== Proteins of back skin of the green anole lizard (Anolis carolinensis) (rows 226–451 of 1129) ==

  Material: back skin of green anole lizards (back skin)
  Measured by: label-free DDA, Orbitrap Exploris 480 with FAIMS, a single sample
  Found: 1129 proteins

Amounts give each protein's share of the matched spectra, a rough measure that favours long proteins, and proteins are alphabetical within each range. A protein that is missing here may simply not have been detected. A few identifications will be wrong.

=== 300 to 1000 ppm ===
id	accession	description
A0A803SLC0	A0A803SLC0	Eukaryotic translation initiation factor 5A
A0A803T3T4	A0A803T3T4	Tropomyosin beta chain
A0A803TCX6	A0A803TCX6	Aldehyde dehydrogenase
A0A803TE03	A0A803TE03	Transglutaminase-like domain-containing protein
A0A803TGL3	A0A803TGL3	Catalase core domain-containing protein
A0A803TGT6	A0A803TGT6	Calponin-homology (CH) domain-containing protein
A0A803TL83	A0A803TL83	EF-hand domain-containing protein
A0A803TPH1	A0A803TPH1	Uncharacterized protein
A0A803TQK4	A0A803TQK4	ubiquitinyl hydrolase 1
AADAC	G1KH99	Arylacetamide deacetylase
ACO2	G1KD44	Aconitate hydratase, mitochondrial
actn3	H9GE13	Actinin alpha 3
ACTR2	G1KA24	Actin related protein 2
ACTR3	A0A803SLP6	Actin related protein 3
ALDH7A1	H9G6Y7	aldehyde dehydrogenase (NAD(+))
ALDOB	G1KTX7	Fructose-bisphosphate aldolase
anxa7	H9GG64	Annexin
AP2A1	G1KNY7	AP-2 complex subunit alpha
ARF3	G1KHJ4	ADP-ribosylation factor
ARHGDIB	G1KKK5	Rho GDP dissociation inhibitor beta
ATP2B4	A0A803SXC7	Calcium-transporting ATPase
atp6v1b2	H9G545	Vacuolar proton pump subunit B
AVIL	R4GAH9	Advillin
BLMH	H9GIE0	Bleomycin hydrolase
BLVRA	G1KTZ4	Biliverdin reductase A
CALR	G1KTK9	Calreticulin
CAND1	H9G872	Cullin-associated NEDD8-dissociated protein 1
cap1	H9G9Q9	Adenylyl cyclase-associated protein
capg	H9GHY7	Gelsolin-like domain-containing protein
CAVIN1	G1KUJ9	Caveolae associated protein 1
CCT4	A0A803TT09	T-complex protein 1 subunit delta
CKAP4	G1KR77	Cytoskeleton associated protein 4
CKB	A0A803T7S8	creatine kinase
CNDP2	G1KC62	Cytosolic non-specific dipeptidase
COL2A1	H9GBA6	Collagen type II alpha 1 chain
COL4A1	A0A803TTI9	Collagen type IV alpha 1 chain
copb1	H9GJ08	Coatomer subunit beta
CORO1B	G1KHU3	Coronin
CP	G1KGN3	ferroxidase
CPNE1	A0A803SMC9	Copine 1
DARS1	R4G997	Aspartate--tRNA ligase, cytoplasmic
dctn1	A0A803SRW5	Dynactin subunit 1
ddx17	A0A803TTM8	RNA helicase
ddx39b	G1KM58	Spliceosome RNA helicase DDX39B
ddx3x	A0A803T483	RNA helicase
DNM2	A0A803SQT7	dynamin GTPase
DNPEP	A0A803TUE7	Aspartyl aminopeptidase
DPT	G1KKE7	Dermatopontin
dynll1	A0A803TIZ4	Dynein light chain
EEF1A2	G1KEW8	Elongation factor 1-alpha
eif3c	H9GAV9	Eukaryotic translation initiation factor 3 subunit C
EIF3E	G1KJX9	Eukaryotic translation initiation factor 3 subunit E
EIF3I	H9G980	Eukaryotic translation initiation factor 3 subunit I
EIF4A2	R4GCH7	Eukaryotic initiation factor 4A-II
EIF4G1	A0A803T037	Eukaryotic translation initiation factor 4 gamma 1
EIF5	H9G3Y0	Eukaryotic translation initiation factor 5
EPB41L2	H9GL20	Erythrocyte membrane protein band 4.1 like 2
EPCAM	A0A803SY50	Epithelial cell adhesion molecule
FABP5	G1KNY2	Fatty acid-binding protein 5
FASN	G1KJG9	Fatty acid synthase
fga	G1KRE2	Fibrinogen alpha chain
FGG	G1KRE0	Fibrinogen gamma chain
flot1	H9GP43	Flotillin
flot2	H9GDC4	Flotillin
G1KQP2	G1KQP2	Uncharacterized protein
G1KRF8	G1KRF8	40S ribosomal protein S8
G1KSH5	G1KSH5	RRM domain-containing protein
GNB4	G1KD23	G protein subunit beta 4
GOT1	G1KC46	Aspartate aminotransferase
GPNMB	G1KP42	Glycoprotein nmb
H9G4D6	H9G4D6	Aldo-keto reductase family 1 member B1
H9G5R5	H9G5R5	Cytoplasmic aconitate hydratase
H9G957	H9G957	Annexin
H9G9Z9	H9G9Z9	Guanine nucleotide-binding protein G(I)/G(S)/G(T) subunit beta-1
H9GBA0	H9GBA0	Pyruvate carboxylase
H9GEB3	H9GEB3	ADF-H domain-containing protein
H9GED9	H9GED9	Cytochrome b-c1 complex subunit 2, mitochondrial
H9GEY2	H9GEY2	Collagen type XIV alpha 1 chain
H9GGH4	H9GGH4	Carboxylic ester hydrolase
H9GGY7	H9GGY7	Tropomyosin beta chain
H9GL65	H9GL65	Ribosome receptor lysine/proline rich domain-containing protein
HADH	A0A803SRS3	3-hydroxyacyl-CoA dehydrogenase
HDLBP	G1K9U3	High density lipoprotein binding protein
hmgb1	G1KDK8	High mobility group box 1
hnrnpa1	G1KG94	RRM domain-containing protein
HNRNPA2B1	A0A803T8E5	Heterogeneous nuclear ribonucleoprotein A2/B1
HNRNPU	H9G948	Heterogeneous nuclear ribonucleoprotein U
HNRNPUL2	H9G4E5	Heterogeneous nuclear ribonucleoprotein U like 2
HSPA4	R4GCT0	Heat shock protein family A (Hsp70) member 4
idh2	H9GFQ1	Isocitrate dehydrogenase
IMMT	A0A803TAX1	MICOS complex subunit MIC60
ITGB1	G1KFZ8	Integrin beta
KANK2	G1KSV5	KN motif and ankyrin repeat domain-containing protein 2
KERA	G1KM59	Keratocan
LAMB1	G1KCX1	Laminin subunit beta 1
LAMC2	H9GA42	Laminin subunit gamma 2
LAP3	A0A803TZA7	Cytosol aminopeptidase
lep	H9G3R1	Inosine-5'-monophosphate dehydrogenase
LGALS3	R4GA47	Galectin
LOC100551724	A0A803TRT8	Core histone macro-H2A
LOC100552670	L7MTM8	Histone H2A
LOC100552694	H9GIN1	Globin domain-containing protein
LOC100553136	R4GCL2	alcohol dehydrogenase
LOC100553468	H9G8Z3	H15 domain-containing protein
LOC100554253	A0A803TVJ0	H15 domain-containing protein
LOC100554570	H9GVK5	RRM domain-containing protein
LOC100554943	G1KP03	Fatty acid-binding protein, adipocyte
LOC100554987	H9GKP9	Methanethiol oxidase
LOC100555977	A0A803SP91	MYH4 protein
LOC100556079	L7MZJ8	Histone H2B
LOC100556404	A0A803TI73	RRM domain-containing protein
LOC100557579	H9G448	Septin-type G domain-containing protein
LOC100557637	L7N021	Histone H2A
LOC100558555	A0A803TCU8	Tubulin/FtsZ GTPase domain-containing protein
LOC100560234	A0A803TVI4	Keratin, type II cytoskeletal 5
LOC100560613	G1KCM4	Serpin domain-containing protein
LOC100560788	A0A803TGN4	C-type lectin domain-containing protein
LOC100561324	H9GP63	Trans-1,2-dihydrobenzene-1,2-diol dehydrogenase
LOC100561353	A0A803TYF9	Complement component C9
LOC100562640	A0A803SKU6	Fetuin B
LOC100562694	H9GBR1	Cytochrome P450 family 4 subfamily B member 1
LOC100562920	A0A803T106	Serpin domain-containing protein
LOC100563683	A0A803SXY5	17-beta-hydroxysteroid dehydrogenase 14
LOC100564788	G1KLZ7	Aldo-keto reductase family 1 member B1
LOC100564843	A0A803T871	Alpha-2-macroglobulin
LOC100565934	H9GPC0	Peptidase S1 domain-containing protein
LOC100567116	A0A803TQX0	Calpain 11
LOC103281292	H9GPC2	Peptidase S1 domain-containing protein
LUM	A0A803SSI0	Lumican
MAPK3	H9GLX1	Mitogen-activated protein kinase
mat2a	A0A803U053	S-adenosylmethionine synthase
MLPH	G1KCW1	Melanophilin
myh7	A0A803TYI4	Myosin-7
MYO5A	A0A803U063	Myosin VA
MYOF	H9GC63	Myoferlin
NEFL	H9GHF8	Neurofilament light polypeptide
NIBAN1	A0A803T545	Niban apoptosis regulator 1
niban2	H9GHS5	PH domain-containing protein
NME2	G1KAF8	Nucleoside diphosphate kinase
NONO	H9GLW7	Non-POU domain containing octamer binding
npm1	A0A803TXR4	Nucleophosmin
NSFL1C	H9GDQ9	NSFL1 cofactor p47
nt5c2	G1KD27	Cytosolic purine 5'-nucleotidase
NUMA1	H9GTM5	Nuclear mitotic apparatus protein 1
ogdh	A0A803SLL5	2-oxoglutarate dehydrogenase complex component E1
oxct1	G1KKA3	Succinyl-CoA:3-ketoacid-coenzyme A transferase
pabpc1	H9GNC3	Polyadenylate-binding protein
PCBD1	G1KI78	Pterin-4-alpha-carbinolamine dehydratase
pdcd6ip	H9GJY1	BRO1 domain-containing protein
pdha1	G1KM26	Pyruvate dehydrogenase E1 component subunit alpha
pgam1	H9G5Z0	Phosphoglycerate mutase
pgam2	A0A803SLR9	Phosphoglycerate mutase
pgk1	H9G7C6	Phosphoglycerate kinase
PGM1	G1KHK5	Phosphoglucomutase-1
phb	G1KD73	Prohibitin
PHEX	A0A803TY88	Phosphate regulating endopeptidase homolog X-linked
phgdh	H9GFW2	D-3-phosphoglycerate dehydrogenase
PLIN2	A0A803SXS3	Perilipin
PLS3	A0A803SSK1	Plastin-3
POR	A0A803U141	Cytochrome p450 oxidoreductase
ppia	A0A803SKT0	Peptidyl-prolyl cis-trans isomerase
PPIB	H9GC54	Peptidyl-prolyl cis-trans isomerase
PPP1CA	G1KHF3	Serine/threonine-protein phosphatase
PPP1CC	H9G5Z7	Serine/threonine-protein phosphatase
PPP2CB	R4GAD7	Serine/threonine-protein phosphatase
PPT1	H9G9T7	Palmitoyl-protein thioesterase 1
PREP	H9G881	Prolyl endopeptidase
PRKAR1A	A0A803TDA5	cAMP-dependent protein kinase type I-alpha regulatory subunit
PRORP	G1K9Z4	Proteasome subunit alpha type-6
PRPF8	H9GLH2	Pre-mRNA processing factor 8
PSAT1	G1KF15	Phosphoserine aminotransferase
PSMA1	H9GJ35	Proteasome 20S subunit alpha 1
PSMA3	A0A803T535	Proteasome subunit alpha type
PSMA7	G1KS92	Proteasome subunit alpha type
PSMC2	A0A803TMR1	26S proteasome regulatory subunit 7
psmc4	R4GCX0	26S proteasome regulatory subunit 6B
psmd11	G1KSS2	26S proteasome non-ATPase regulatory subunit 11
ptges3	G1KIJ3	Prostaglandin E synthase 3
PTGR1	H9GJH5	Prostaglandin reductase 1
QARS1	G1KN02	glutamine--tRNA ligase
R4G9S1	R4G9S1	High mobility group AT-hook 1
R4GB59	R4GB59	D-arabinitol 2-dehydrogenase [ribulose-forming]
rab18	A0A803TH47	Ras-related protein Rab-18
RAN	H9GCE5	GTP-binding nuclear protein Ran
RDX	A0A803TTP3	Radixin
RNH1	G1KQE3	Ribonuclease inhibitor
RPL13	H9GNX3	60S ribosomal protein L13
rpl13a	H9GP68	Large ribosomal subunit protein uL13
rpl3	G1KH03	Large ribosomal subunit protein uL3
RPL4	H9GFN7	Ribosomal protein L4
RPL6	H9G715	60S ribosomal protein L6
RPL7	G1KPV4	Large ribosomal subunit protein uL30
rplp0	H9G833	60S acidic ribosomal protein P0
RPS13	G1K874	Small ribosomal subunit protein uS15
RPS14	A0A803T6R5	Small ribosomal subunit protein uS11
rps2	H9G6D6	Small ribosomal subunit protein uS5
rps3	H9G605	DNA-(apurinic or apyrimidinic site) lyase
RPS3A	G1KBE1	Small ribosomal subunit protein eS1
RPS6	G1KU84	40S ribosomal protein S6
rps9	H9GNC5	Small ribosomal subunit protein uS4
SCIN	A0A803T8A7	Scinderin
SDHA	G1KJ75	Succinate dehydrogenase [ubiquinone] flavoprotein subunit, mitochondrial
SEPTIN11	A0A803TEJ0	Septin
SFPQ	A0A803T744	Splicing factor proline and glutamine rich
SH3GLB1	A0A803TCX9	Endophilin-B1
SHMT1	A0A803U0S9	Serine hydroxymethyltransferase
SHMT2	H9GB95	Serine hydroxymethyltransferase
SIRT5	G1KC04	NAD-dependent protein deacylase sirtuin-5, mitochondrial
SLC25A5	H9GJB1	ADP/ATP translocase
slc25a6	A0A803TIW0	ADP/ATP translocase
SOD1	G1KAV8	Superoxide dismutase
st13	G1KDW2	STI1 domain-containing protein
STX7	H9GGL2	Syntaxin-7
TCP1	G1KCR7	T-complex protein 1 subunit alpha
tfam	H9G8V0	Transcription factor A, mitochondrial
TGFBI	A0A803SZQ5	Transforming growth factor-beta-induced protein ig-h3
TKT	G1KKR0	Transketolase
tns1	G1K8Y8	Tensin 1
tufm	A0A803TXK9	Elongation factor Tu
TYRP1	G1KL56	5,6-dihydroxyindole-2-carboxylic acid oxidase
VDAC1	G1KB85	Voltage-dependent anion-selective channel protein 1
VDAC2	H9GE18	Voltage-dependent anion-selective channel protein 2
WDR1	H9GGR3	WD repeat domain 1
YWHAB	G1KLJ0	Tyrosine 3-monooxygenase/tryptophan 5-monooxygenase activation protein beta
ywhaz	A0A803TEF5	Tyrosine 3-monooxygenase/tryptophan 5-monooxygenase activation protein zeta
znf185	A0A803TG47	LIM zinc-binding domain-containing protein